# Topbp1 – DNA topoisomerase II binding protein 1 in Rattus norvegicus [A0A8I6GFZ6]

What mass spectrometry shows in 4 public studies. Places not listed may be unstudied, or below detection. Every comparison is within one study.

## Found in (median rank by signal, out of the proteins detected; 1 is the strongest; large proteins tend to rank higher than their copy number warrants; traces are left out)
- kidney	no. 1500 of 6200 (2 studies, 620 to 2300)
- testis	no. 2500 of 5600 (1 study)
- heart primordium	no. 3000 of 7200 (1 study)
- primitive heart tube	no. 3900 of 7100 (1 study)

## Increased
- lung tissue of rats | 3 h after oleic acid vs before treatment | 3.1x (n=3)